**Polar metabolites in spent culture medium of human iPSC-derived neural progenitor cells from Fragile X syndrome and isogenic rescue lines**

Neural progenitor cells were derived by dual SMAD inhibition from male induced pluripotent stem cells carrying the Fragile X syndrome repeat expansion in FMR1, and from a CRISPR-edited isogenic line in which FMR1 expression is restored. FMR1 encodes FMRP, an RNA-binding protein whose loss causes the syndrome and has been linked to altered glutamine and glutamate metabolism. Polar metabolites were extracted from the conditioned medium and measured by HILIC LC-MS in positive mode, with all lines pooled here.

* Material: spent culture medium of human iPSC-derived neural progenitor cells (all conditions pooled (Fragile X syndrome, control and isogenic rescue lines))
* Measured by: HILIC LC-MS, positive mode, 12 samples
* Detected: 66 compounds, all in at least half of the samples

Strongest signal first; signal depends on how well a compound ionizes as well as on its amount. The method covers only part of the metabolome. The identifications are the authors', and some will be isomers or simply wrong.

metabolite,detected in
Carnitine,12/12
Arginine,12/12
Glutamine,6/12
Proline,12/12
Phosphoethanolamine,12/12
Pyridoxine,12/12
Leucine,12/12
Phenylalanine,6/12
Nicotinamide,12/12
Allothreonine or Threonine,12/12
Tyrosine,12/12
Choline,12/12
Creatine,12/12
Lysine,12/12
Pantothenic acid,6/12
Isoleucine,6/12
Homoserine,12/12
Thiamine,12/12
Methionine,12/12
D-Alanine or Sarcosine or Alanine,12/12
beta-Alanine,12/12
Tryptophan,12/12
Asparagine,12/12
Serine,12/12
Cystine,12/12
Creatinine,12/12
3-Dehydroxycarnitine,12/12
Dimethylarginine,12/12
Glutathione disulfide,12/12
Phosphocholine,12/12
N-Acetylasparagine,6/12
Galactosamine,12/12
Glucosamine,12/12
Mannosamine,12/12
Biotin,12/12
CAR 2:0,12/12
Guanidoacetic acid,12/12
cis-4-Hydroxy-D-proline,12/12
5-Aminolevulinic acid,12/12
Ornithine,12/12
trans-4-Hydroxyproline,12/12
Normetanephrine,12/12
Trigonelline,12/12
Taurine,12/12
4-Guanidinobutanoic acid,12/12
3-Methylhistidine,12/12
Acetylcholine,12/12
Glycine,6/12
"N6,N6,N6-Trimethyllysine",12/12
2-Hydroxypyridine,12/12
Guanine,12/12
NAD+,6/12
Cytidine,12/12
5-Methylcytosine,12/12
Citrulline,12/12
N-Acetyl-beta-glucosaminylamine,6/12
N-Acetylneuraminic acid,6/12
Glutathione,6/12
1-Methylnicotinamide,12/12
Glucosamine 6-sulfate,12/12
CAR DC5:0,12/12
5'-Methylthioadenosine,12/12
S-Carboxymethyl-cysteine,12/12
Cystathionine,12/12
NADPH,6/12
CDP-choline,6/12

The most intense signals are largely ingredients of the culture medium, such as the amino acids arginine, glutamine and leucine, carnitine, choline and the B vitamins pyridoxine, nicotinamide, pantothenic acid and thiamine. This profile therefore mostly reflects the medium formulation after partial uptake, not what the cells secrete. Cell-derived products such as creatinine, ornithine and glutathione disulfide appear only at low intensity.